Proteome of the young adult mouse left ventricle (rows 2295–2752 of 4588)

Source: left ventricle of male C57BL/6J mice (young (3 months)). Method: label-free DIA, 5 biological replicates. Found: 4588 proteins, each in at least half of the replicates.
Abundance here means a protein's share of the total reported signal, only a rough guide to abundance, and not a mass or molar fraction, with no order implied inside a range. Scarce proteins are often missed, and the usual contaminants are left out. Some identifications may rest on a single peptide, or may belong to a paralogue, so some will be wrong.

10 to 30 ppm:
• ATP-binding cassette sub-family B member 6 (Abcb6)
• ATP-binding cassette sub-family F member 2 (Abcf2)
• Abl interactor 1 (Abi1)
• Active breakpoint cluster region-related protein (Abr)
• BRISC complex subunit Abraxas 2 (Abraxas2)
• Acyl-coenzyme A thioesterase 11 (Acot11)
• Peroxisomal acyl-coenzyme A oxidase 3 (Acox3)
• Adenylate cyclase type 6 (Adcy6)
• Protein argonaute-3 (Ago3)
• Alkyldihydroxyacetonephosphate synthase, peroxisomal (Agps)
• Angiotensinogen (Agt)
• S-adenosylhomocysteine hydrolase-like protein 1 (Ahcyl1)
• Fructose-bisphosphate aldolase C (Aldoc)
• Dolichyl-phosphate beta-glucosyltransferase (Alg5)
• Rabankyrin-5 (Ankfy1)
• AP-3 complex subunit mu-1 (Ap3m1)
• Serine/threonine-protein kinase A-Raf (Araf)
• ADP-ribosylation factor 4 (Arf4)
• Arfaptin-1 (Arfip1)
• Rho GTPase-activating protein 17 (Arhgap17)
• Rho GTPase-activating protein 18 (Arhgap18)
• Rho guanine nucleotide exchange factor 12 (Arhgef12)
• Rho guanine nucleotide exchange factor 15 (Arhgef15)
• E3 ubiquitin-protein ligase ARIH1 (Arih1)
• GPI-linked NAD(P)(+)--arginine ADP-ribosyltransferase 1 (Art1)
• Argininosuccinate lyase (Asl)
• Atlastin-2 (Atl2)
• Copper transport protein ATOX1 (Atox1)
• Plasma membrane calcium-transporting ATPase 4 (Atp2b4)
• Zinc-alpha-2-glycoprotein (Azgp1)
• Apoptosis regulator BAX (Bax)
• Tyrosine-protein kinase BAZ1B (Baz1b)
• Protein bicaudal D homolog 2 (Bicd2)
• Butyrophilin-like protein 9 (Btnl9)
• Caspase-6 (Casp6)
• Caveolin-3 (Cav3)
• Carbonyl reductase [NADPH] 3 (Cbr3)
• Cell division cycle and apoptosis regulator protein 1 (Ccar1)
• PAT complex subunit CCDC47 (Ccdc47)
• CD2-associated protein (Cd2ap)
• Translation initiation factor eIF2 assembly protein (Cdc123)
• Hsp90 co-chaperone Cdc37-like 1 (Cdc37l1)
• Serine/threonine-protein kinase MRCK beta (Cdc42bpb)
• Cyclin-dependent kinase 5 (Cdk5)
• Chromodomain-helicase-DNA-binding protein 4 (Chd4)
• Charged multivesicular body protein 2b (Chmp2b)
• Clathrin light chain B (Cltb)
• Calponin-1 (Cnn1)
• Consortin (Cnst)
• Cytochrome c oxidase assembly protein COX20, mitochondrial (Cox20)
• Cytoplasmic polyadenylation element-binding protein 4 (Cpeb4)
• Lambda-crystallin homolog (Cryl1)
• Cold shock domain-containing protein E1 (Csde1)
• CTP synthase 2 (Ctps2)
• Lysosomal protective protein (Ctsa)
• D-2-hydroxyglutarate dehydrogenase, mitochondrial (D2hgdh)
• Disheveled-associated activator of morphogenesis 1 (Daam1)
• DDB1- and CUL4-associated factor 11 (Dcaf11)
• DDB1- and CUL4-associated factor 6 (Dcaf6)
• N(G),N(G)-dimethylarginine dimethylaminohydrolase 1 (Ddah1)
• DENN domain-containing protein 4C (Dennd4c)
• DNA fragmentation factor subunit alpha (Dffa)
• Dehydrogenase/reductase SDR family member 7B (Dhrs7b)
• Dynein axonemal assembly factor 10 (Dnaaf10)
• DnaJ homolog subfamily C member 7 (Dnajc7)
• Dolichol-phosphate mannosyltransferase subunit 3 (Dpm3)
• Dipeptidyl peptidase 9 (Dpp9)
• Developmentally-regulated GTP-binding protein 1 (Drg1)
• Uncharacterized protein C4orf54 homolog (E0CYV9)
• Early endosome antigen 1 (Eea1)
• Eukaryotic translation elongation factor 1 epsilon-1 (Eef1e1)
• EGF-containing fibulin-like extracellular matrix protein 1 (Efemp1)
• Protein EFR3 homolog A (Efr3a)
• EH domain-binding protein 1-like protein 1 (Ehbp1l1)
• Peroxisomal bifunctional enzyme (Ehhadh)
• Translation initiation factor eIF2B subunit delta (Eif2b4)
• Eukaryotic initiation factor 4A-III (Eif4a3)
• ELMO domain-containing protein 2 (Elmod2)
• Protein enabled homolog (Enah)
• Endonuclease domain-containing 1 protein (Endod1)
• Glutamyl aminopeptidase (Enpep)
• Epidermal growth factor receptor substrate 15-like 1 (Eps15l1)
• Exocyst complex component 2 (Exoc2)
• Exocyst complex component 3 (Exoc3)
• Exocyst complex component 7 (Exoc7)
• F-box only protein 22 (Fbxo22)
• Ferredoxin-2, mitochondrial (Fdx2)
• Peptidyl-prolyl cis-trans isomerase FKBP5 (Fkbp5)
• Fructosamine-3-kinase (Fn3k)
• Ketosamine-3-kinase (Fn3krp)
• Protein farnesyltransferase/geranylgeranyltransferase type-1 subunit alpha (Fnta)
• Glutamate--cysteine ligase catalytic subunit (Gclc)
• Glutamate--cysteine ligase regulatory subunit (Gclm)
• Lysophospholipase D GDPD1 (Gdpd1)
• Glucose-fructose oxidoreductase domain-containing protein 1 (Gfod1)
• ARF GTPase-activating protein GIT2 (Git2)
• Beta-galactosidase (Glb1)
• Guanine nucleotide-binding protein G(I)/G(S)/G(O) subunit gamma-12 (Gng12)
• Guanine nucleotide-binding protein-like 1 (Gnl1)
• Glucosamine-6-phosphate deaminase 2 (Gnpda2)
• Golgin subfamily A member 4 (Golga4)
• Alanine aminotransferase 2 (Gpt2)
• Beta-adrenergic receptor kinase 1 (Grk2)
• H-2 class I histocompatibility antigen, K-B alpha chain (H2-K1)
• Histone H2B type 1-F/J/L (H2bc7/H2bc14/H2bc3/…)
• Factor VII-activating protease (Habp2)
• Very-long-chain (3R)-3-hydroxyacyl-CoA dehydratase 1 (Hacd1)
• Very-long-chain (3R)-3-hydroxyacyl-CoA dehydratase 3 (Hacd3)
• Hepatoma-derived growth factor (Hdgf)
• Methyltransferase HEMK2 (Hemk2)
• Beta-hexosaminidase subunit beta (Hexb)
• Homer protein homolog 1 (Homer1)
• Protein Hook homolog 3 (Hook3)
• 11-beta-hydroxysteroid dehydrogenase 1 (Hsd11b1)
• Very-long-chain 3-oxoacyl-CoA reductase (Hsd17b12)
• Inactive hydroxysteroid dehydrogenase-like protein 1 (Hsdl1)
• Cation-independent mannose-6-phosphate receptor (Igf2r)
• Immunoglobulin kappa chain variable 12-41 (Igkv12-41)
• Indolethylamine N-methyltransferase (Inmt)
• IST1 homolog (Ist1)
• Integrin beta-1-binding protein 2 (Itgb1bp2)
• ATP-sensitive inward rectifier potassium channel 11 (Kcnj11)
• Kinesin light chain 4 (Klc4)
• Plasma kallikrein (Klkb1)
• Lysosome-associated membrane glycoprotein 2 (Lamp2)
• LanC-like protein 2 (Lancl2)
• LIM and SH3 domain protein 1 (Lasp1)
• Legumain (Lgmn)
• Octanoyl-[acyl-carrier-protein]:protein N-octanoyltransferase LIPT2, mitochondrial (Lipt2)
• VIP36-like protein (Lman2l)
• Leucine-rich repeat-containing protein 2 (Lrrc2)
• Leucine-rich repeat-containing protein 20 (Lrrc20)
• Tyrosine-protein kinase Lyn (Lyn)
• Acyl-protein thioesterase 2 (Lypla2)
• Microtubule-associated protein 1 light chain 3 alpha (Map1lc3a)
• Methionine aminopeptidase 1 (Metap1)
• Protein-L-histidine N-pros-methyltransferase (Mettl9)
• Lactadherin (Mfge8)
• Myeloid leukemia factor 2 (Mlf2)
• Mannose-P-dolichol utilization defect 1 protein (Mpdu1)
• 55 kDa erythrocyte membrane protein (Mpp1)
• rRNA methyltransferase 1, mitochondrial (Mrm1)
• Large ribosomal subunit protein mL48 (Mrpl48)
• Small ribosomal subunit protein bS21m (Mrps21)
• Small ribosomal subunit protein mS31 (Mrps31)
• ATP synthase F(0) complex subunit a (Mtatp6)
• Mitochondrial ribosome-associated GTPase 1 (Mtg1)
• Poly(A) RNA polymerase, mitochondrial (Mtpap)
• Microtubule-associated tumor suppressor candidate 2 homolog (Mtus2)
• Myb-binding protein 1A (Mybbp1a)
• Unconventional myosin-Id (Myo1d)
• SH2/SH3 adapter protein Nck1 (Nck1)
• NADH dehydrogenase [ubiquinone] 1 alpha subcomplex subunit 4-like 2 (Ndufa4l2)
• Adaptin ear-binding coat-associated protein 2 (Necap2)
• Neudesin (Nenf)
• Nuclear factor 1 A-type (Nfia)
• Protein Niban 2 (Niban2)
• H/ACA ribonucleoprotein complex subunit 3 (Nop10)
• Nardilysin (Nrdc)
• RNA cytosine C(5)-methyltransferase NSUN2 (Nsun2)
• 5-cytosine rRNA methyltransferase NSUN4 (Nsun4)
• Protein N-terminal glutamine amidohydrolase (Ntaq1)
• ADP-sugar pyrophosphatase (Nudt5)
• Nuclear pore complex protein Nup93 (Nup93)
• Nuclear pore complex protein Nup98-Nup96 (Nup98)
• Optineurin (Optn)
• Ig kappa chain V-II region 26-10 (P01631)
• Paralemmin-1 (Palm)
• Poly [ADP-ribose] polymerase 1 (Parp1)
• Pre-B-cell leukemia transcription factor-interacting protein 1 (Pbxip1)
• Phosducin-like protein 3 (Pdcl3)
• 2',5'-phosphodiesterase 12 (Pde12)
• 3',5'-cyclic-AMP phosphodiesterase 4A (Pde4a)
• PDZ and LIM domain protein 4 (Pdlim4)
• Pyridoxal-dependent decarboxylase domain-containing protein 1 (Pdxdc1)
• Phosphoribosylformylglycinamidine synthase (Pfas)
• Prefoldin subunit 5 (Pfdn5)
• Geranylgeranyl transferase type-1 subunit beta (Pggt1b)
• Pleckstrin homology-like domain family B member 1 (Phldb1)
• Pyruvate kinase PKLR (Pklr)
• Pleckstrin homology domain-containing family F member 2 (Plekhf2)
• Plasminogen receptor (KT) (Plgrkt)
• Procollagen-lysine,2-oxoglutarate 5-dioxygenase 1 (Plod1)
• Pinin (Pnn)
• Protein O-glucosyltransferase 1 (Poglut1)
• DNA polymerase subunit gamma-2 (Polg2)
• Serum paraoxonase/arylesterase 2 (Pon2)
• Protein phosphatase 1 regulatory subunit 12C (Ppp1r12c)
• cGMP-dependent protein kinase 1 (Prkg1)
• Prolyl-tRNA synthetase associated domain-containing protein 1 (Prorsd1)
• Pre-mRNA-processing factor 40 homolog A (Prpf40a)
• Proteasome subunit beta type-10 (Psmb10)
• 26S proteasome non-ATPase regulatory subunit 5 (Psmd5)
• Pentatricopeptide repeat-containing protein 2, mitochondrial (Ptcd2)
• Prostaglandin F2 receptor negative regulator (Ptgfrn)
• Focal adhesion kinase 1 (Ptk2)
• Phosphatidylglycerophosphatase and protein-tyrosine phosphatase 1 (Ptpmt1)
• Poly(U)-binding-splicing factor PUF60 (Puf60)
• Rab-3A-interacting protein (Rab3ip)
• Ras-related protein Rab-4B (Rab4b)
• Ras-related protein Rab-9A (Rab9a)
• Ral GTPase-activating protein subunit beta (Ralgapb)
• RNA-binding protein Raly (Raly)
• Ran-binding protein 3 (Ranbp3)
• Rap1 GTPase-GDP dissociation stimulator 1 (Rap1gds1)
• Histone-binding protein RBBP4 (Rbbp4)
• Retinol-binding protein 4 (Rbp4)
• Regulator of microtubule dynamics protein 3 (Rmdn3)
• E3 ubiquitin-protein ligase RNF114 (Rnf114)
• Replication protein A 32 kDa subunit (Rpa2)
• Small ribosomal subunit protein uS7 (Rps5)
• Pseudouridylate synthase RPUSD4, mitochondrial (Rpusd4)
• Histone deacetylase complex subunit SAP18 (Sap18)
• Store-operated calcium entry-associated regulatory factor (Saraf)
• Serine--tRNA ligase, mitochondrial (Sars2)
• Secretory carrier-associated membrane protein 4 (Scamp4)
• Sec1 family domain-containing protein 1 (Scfd1)
• Protein scribble homolog (Scrib)
• Syntenin-1 (Sdcbp)
• Serine incorporator 1 (Serinc1)
• Serine protease inhibitor A3N (Serpina3n)
• Leukocyte elastase inhibitor A (Serpinb1a)
• Plasma protease C1 inhibitor (Serping1)
• Splicing factor 3A subunit 3 (Sf3a3)
• Mitochondrial ornithine transporter 1 (Slc25a15)
• Mothers against decapentaplegic homolog 2 (Smad2)
• WD40 repeat-containing protein SMU1 (Smu1)
• U1 small nuclear ribonucleoprotein 70 kDa (Snrnp70)
• Nuclear autoantigen Sp-100 (Sp100)
• Signal recognition particle receptor subunit beta (Srprb)
• Serine/threonine-protein kinase 24 (Stk24)
• Serine/threonine-protein kinase 38 (Stk38)
• Serine/threonine-protein kinase 38-like (Stk38l)
• Striatin (Strn)
• Steryl-sulfatase (Sts)
• Small ubiquitin-related modifier 2 (Sumo2)
• Tapasin (Tapbp)
• Transmembrane anterior posterior transformation protein 1 (Tapt1)
• TBC1 domain family member 4 (Tbc1d4)
• Protein THEM6 (Them6)
• Thrombospondin type-1 domain-containing protein 4 (Thsd4)
• Thymocyte nuclear protein 1 (Thyn1)
• Tight junction protein 2 (Tjp2)
• Triokinase/FMN cyclase (Tkfc)
• Transmembrane protein 256 (Tmem256)
• Cell cycle control protein 50A (Tmem30a)
• Mechanosensitive cation channel TMEM63B (Tmem63b)
• Transmembrane protein 70, mitochondrial (Tmem70)
• Nucleoprotein TPR (Tpr)
• Translocator protein (Tspo)
• Tetratricopeptide repeat protein 7B (Ttc7b)
• Tubulin beta-6 chain (Tubb6)
• UDP-N-acetylhexosamine pyrophosphorylase-like protein 1 (Uap1l1)
• SUMO-activating enzyme subunit 2 (Uba2)
• Ubiquitin-like modifier-activating enzyme 5 (Uba5)
• Ubiquitin carboxyl-terminal hydrolase isozyme L5 (Uchl5)
• E3 UFM1-protein ligase 1 (Ufl1)
• Ubiquitin carboxyl-terminal hydrolase 4 (Usp4)
• Ubiquitin carboxyl-terminal hydrolase 7 (Usp7)
• Vitamin K epoxide reductase complex subunit 1-like protein 1 (Vkorc1l1)
• Vacuolar protein sorting-associated protein 16 homolog (Vps16)
• Vacuolar protein sorting-associated protein 45 (Vps45)
• Vesicle transport through interaction with t-SNAREs homolog 1B (Vti1b)
• Tryptophan--tRNA ligase, mitochondrial (Wars2)
• Actin nucleation-promoting factor WASL (Wasl)
• WD repeat-containing protein 5 (Wdr5)
• WD repeat, SAM and U-box domain-containing protein 1 (Wdsub1)
• Wolframin (Wfs1)
• Transcriptional coactivator YAP1 (Yap1)
• Synaptobrevin homolog YKT6 (Ykt6)
• Threonylcarbamoyl-AMP synthase (Yrdc)
• Zinc finger protein-like 1 (Zfpl1)

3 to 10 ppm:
• ATP-dependent translocase ABCB1 (Abcb1a)
• Multidrug resistance-associated protein 1 (Abcc1)
• ATP-binding cassette sub-family F member 3 (Abcf3)
• Actin-binding LIM protein 3 (Ablim3)
• Acyl-coenzyme A thioesterase 8 (Acot8)
• 1-acyl-sn-glycerol-3-phosphate acyltransferase epsilon (Agpat5)
• Ferroptosis suppressor protein 1 (Aifm2)
• AH receptor-interacting protein (Aip)
• Polyunsaturated fatty acid 5-lipoxygenase (Alox5)
• THO complex subunit 4 (Alyref)
• Ankyrin repeat domain-containing protein 17 (Ankrd17)
• Rho guanine nucleotide exchange factor 6 (Arhgef6)
• Phospholipid-transporting ATPase IA (Atp8a1)
• B-cell receptor-associated protein 29 (Bcap29)
• Carbonic anhydrase 4 (Ca4)
• Histone-arginine methyltransferase CARM1 (Carm1)
• Cell cycle and apoptosis regulator protein 2 (Ccar2)
• Scavenger receptor cysteine-rich type 1 protein M130 (Cd163)
• Ceramide transfer protein (Cert1)
• Probable cytosolic iron-sulfur protein assembly protein CIAO1 (Ciao1)
• Cytosolic iron-sulfur assembly component 3 (Ciao3)
• H(+)/Cl(-) exchange transporter 7 (Clcn7)
• CCHC-type zinc finger nucleic acid binding protein (Cnbp)
• COP9 signalosome complex subunit 8 (Cops8)
• Cleavage and polyadenylation specificity factor subunit 3 (Cpsf3)
• Tyrosine-protein kinase CSK (Csk)
• Casein kinase I isoform delta (Csnk1d)
• Casein kinase II subunit beta (Csnk2b)
• C-terminal-binding protein 2 (Ctbp2)
• Diacylglycerol O-acyltransferase 2 (Dgat2)
• ATP-dependent RNA helicase DHX30 (Dhx30)
• Disco-interacting protein 2 homolog B (Dip2b)
• D-aminoacyl-tRNA deacylase 1 (Dtd1)
• Extracellular matrix protein 1 (Ecm1)
• EEF1A lysine methyltransferase 1 (Eef1akmt1)
• Etoposide-induced protein 2.4 (Ei24)
• Zinc phosphodiesterase ELAC protein 2 (Elac2)
• Endoplasmic reticulum membrane protein complex subunit 7 (Emc7)
• EPM2A-interacting protein 1 (Epm2aip1)
• ERO1-like protein alpha (Ero1a)
• Protein FAM210B, mitochondrial (Fam210b)
• Farnesyl pyrophosphate synthase (Fdps)
• Fermitin family homolog 3 (Fermt3)
• Filamin-A-interacting protein 1 (Filip1)
• Peptidyl-prolyl cis-trans isomerase FKBP1A (Fkbp1a)
• Glucose-6-phosphate 1-dehydrogenase X (G6pdx)
• Glutaredoxin-1 (Glrx)
• Mannose-1-phosphate guanylyltransferase regulatory subunit alpha (Gmppa)
• Golgin subfamily A member 2 (Golga2)
• Golgin subfamily A member 5 (Golga5)
• GRIP1-associated protein 1 (Gripap1)
• GTP-binding protein 1 (Gtpbp1)
• GDH/6PGL endoplasmic bifunctional protein (H6pd)
• Host cell factor 1 (Hcfc1)
• Beta-hexosaminidase subunit alpha (Hexa)
• Insulin receptor (Insr)
• Integrin alpha-5 (Itga5)
• Janus kinase and microtubule-interacting protein 3 (Jakmip3)
• Ketohexokinase (Khk)
• Kinesin light chain 1 (Klc1)
• LIM domain-containing protein 1 (Limd1)
• Lipase maturation factor 2 (Lmf2)
• Lipopolysaccharide-responsive and beige-like anchor protein (Lrba)
• Protein LSM12 (Lsm12)
• LYR motif-containing protein 1 (Lyrm1)
• Leucine zipper transcription factor-like protein 1 (Lztfl1)
• Dual specificity mitogen-activated protein kinase kinase 2 (Map2k2)
• E3 ubiquitin-protein ligase MARCHF5 (Marchf5)
• Serine/threonine-protein kinase MARK2 (Mark2)
• Calcium uniporter protein, mitochondrial (Mcu)
• Transport and Golgi organization protein 1 homolog (Mia3)
• Large ribosomal subunit protein bL20m (Mrpl20)
• Large ribosomal subunit protein mL46 (Mrpl46)
• Small ribosomal subunit protein uS14m (Mrps14)
• Small ribosomal subunit protein bS16m (Mrps16)
• Small ribosomal subunit protein mS40 (Mrps18b)
• Cytochrome c oxidase subunit 3 (mt-Co3)
• Mitochondrial amidoxime reducing component 2 (Mtarc2)
• Mitochondrial ubiquitin ligase activator of NFKB 1 (Mul1)
• Myelin expression factor 2 (Myef2)
• Myosin-10 (Myh10)
• N-alpha-acetyltransferase 20 (Naa20)
• N-alpha-acetyltransferase 25, NatB auxiliary subunit (Naa25)
• N-alpha-acetyltransferase 35, NatC auxiliary subunit (Naa35)
• Gamma-soluble NSF attachment protein (Napg)
• Nuclear cap-binding protein subunit 2 (Ncbp2)
• Nuclear receptor coactivator 5 (Ncoa5)
• Nectin-2 (Nectin2)
• Serine/threonine-protein kinase Nek9 (Nek9)
• Protein NipSnap homolog 3B (Nipsnap3b)
• GTPase NRas (Nras)
• Nuclear receptor-binding protein (Nrbp1)
• Protein numb homolog (Numb)
• tRNA N6-adenosine threonylcarbamoyltransferase (Osgep)
• Ig gamma-2A chain C region secreted form (P01864)
• Membrane progesterone receptor epsilon (Paqr9)
• Phosducin-like protein (Pdcl)
• cGMP-inhibited 3',5'-cyclic phosphodiesterase 3A (Pde3a)
• PDZ and LIM domain protein 3 (Pdlim3)
• Peflin (Pef1)
• Protein pelota homolog (Pelo)
• Peroxisome biogenesis factor 10 (Pex10)
• Peptidyl-prolyl cis-trans isomerase NIMA-interacting 1 (Pin1)
• Phosphatidylinositol 5-phosphate 4-kinase type-2 alpha (Pip4k2a)
• Serine/threonine-protein kinase N1 (Pkn1)
• Putative phospholipase B-like 2 (Plbd2)
• 5'-3' exonuclease PLD3 (Pld3)
• DNA-directed RNA polymerases I, II, and III subunit RPABC3 (Polr2h)
• Protein phosphatase 1B (Ppm1b)
• Serine/threonine-protein phosphatase 6 regulatory subunit 1 (Ppp6r1)
• Serine/threonine-protein phosphatase 6 regulatory subunit 3 (Ppp6r3)
• 5'-AMP-activated protein kinase catalytic subunit alpha-1 (Prkaa1)
• 5'-AMP-activated protein kinase subunit beta-2 (Prkab2)
• Protein kinase C delta type (Prkcd)
• Phosphoribosyl pyrophosphate synthase-associated protein 2 (Prpsap2)
• Paraspeckle component 1 (Pspc1)
• Peroxidasin homolog (Pxdn)
• Uncharacterized protein FLJ45252 homolog (Q6PIU9)
• Ras-related protein Rab-24 (Rab24)
• Ras-related protein Rab-8A (Rab8a)
• Prenylated Rab acceptor protein 1 (Rabac1)
• Rab GTPase-activating protein 1 (Rabgap1)
• Rab GTPase-activating protein 1-like (Rabgap1l)
• E3 SUMO-protein ligase RanBP2 (Ranbp2)
• Ran GTPase-activating protein 1 (Rangap1)
• RNA-binding protein 20 (Rbm20)
• RNA-binding protein 3 (Rbm3)
• 2-iminobutanoate/2-iminopropanoate deaminase (Rida)
• E3 ubiquitin-protein ligase RNF14 (Rnf14)
• Ribose-5-phosphate isomerase (Rpia)
• Ribosomal protein S6 kinase beta-2 (Rps6kb2)
• Small ribosomal subunit protein eS7 (Rps7)
• Regulatory-associated protein of mTOR (Rptor)
• Protein S100-A1 (S100a1)
• Secretory carrier-associated membrane protein 3 (Scamp3)
• Succinate dehydrogenase assembly factor 3, mitochondrial (Sdhaf3)
• Protein transport protein Sec16A (Sec16a)
• Protein transport protein Sec61 subunit alpha isoform 1 (Sec61a1)
• Translocation protein SEC62 (Sec62)
• Protein SERAC1 (Serac1)
• Histone-lysine N-methyltransferase SETD7 (Setd7)
• Splicing factor 3A subunit 1 (Sf3a1)
• Splicing factor 3B subunit 3 (Sf3b3)
• Solute carrier family 12 member 2 (Slc12a2)
• Tricarboxylate transport protein, mitochondrial (Slc25a1)
• Mitochondrial dicarboxylate carrier (Slc25a10)
• Mitochondrial adenyl nucleotide antiporter SLC25A24 (Slc25a24)
• Solute carrier family 25 member 33 (Slc25a33)
• Anion exchange protein 3 (Slc4a3)
• Schlafen family member 5 (Slfn5)
• Protein-lysine N-trimethyltransferase SMYD5 (Smyd5)
• U5 small nuclear ribonucleoprotein 40 kDa protein (Snrnp40)
• SNW domain-containing protein 1 (Snw1)
• Sorting nexin-1 (Snx1)
• Sperm-associated antigen 7 (Spag7)
• Translocon-associated protein subunit delta (Ssr4)
• FACT complex subunit SSRP1 (Ssrp1)
• Striatin-interacting proteins 2 (Strip2)
• TBC1 domain family member 9B (Tbc1d9b)
• Transmembrane 9 superfamily member 4 (Tm9sf4)
• Transmembrane protein 161A (Tmem161a)
• Transmembrane protein 201 (Tmem201)
• Transmembrane protein 230 (Tmem230)
• EKC/KEOPS complex subunit Tprkb (Tprkb)
• Trafficking protein particle complex subunit 4 (Trappc4)
• tRNA (guanine(37)-N(1))-methyltransferase (Trmt5)
• Ubiquitin-like modifier-activating enzyme 6 (Uba6)
• Ubiquitin-like domain-containing CTD phosphatase 1 (Ublcp1)
• Ubiquinol-cytochrome c reductase complex assembly factor 2 (Uqcc2)
• Ubiquinol-cytochrome-c reductase complex assembly factor 3 (Uqcc3)
• Ubiquitin carboxyl-terminal hydrolase 13 (Usp13)
• Ubiquitin carboxyl-terminal hydrolase 24 (Usp24)
• Ubiquitin carboxyl-terminal hydrolase 47 (Usp47)
• Intermembrane lipid transfer protein VPS13A (Vps13a)
• Vacuolar protein sorting-associated protein 28 homolog (Vps28)
• von Willebrand factor A domain-containing protein 1 (Vwa1)
• von Willebrand factor (Vwf)
• WD repeat-containing protein 13 (Wdr13)
• Methylosome protein WDR77 (Wdr77)
• WD repeat domain phosphoinositide-interacting protein 1 (Wipi1)
• NEDD4-like E3 ubiquitin-protein ligase WWP2 (Wwp2)
• ATP-dependent zinc metalloprotease YME1L1 (Yme1l1)
• Protein archease (Zbtb8os)
• CAAX prenyl protease 1 homolog (Zmpste24)
• BUB3-interacting and GLEBS motif-containing protein ZNF207 (Znf207)
• Zinc finger protein 512 (Znf512)